## LOC100798151, Methionine aminopeptidase 2, Glycine max

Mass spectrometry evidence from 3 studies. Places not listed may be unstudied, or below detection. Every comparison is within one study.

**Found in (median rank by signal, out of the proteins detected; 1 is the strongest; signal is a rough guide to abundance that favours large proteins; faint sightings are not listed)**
- seed: #1900 of 3500 (1 study)
- alternative protein food: #2900 of 4300 (1 study)
- root: #3600 of 5500 (1 study)

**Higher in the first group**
- roots including hypocotyl of 4-day-old soybean seedlings, cultivar Enrei; flooding (2 days) vs non-flooded, in wild type: 1.9x (n=3)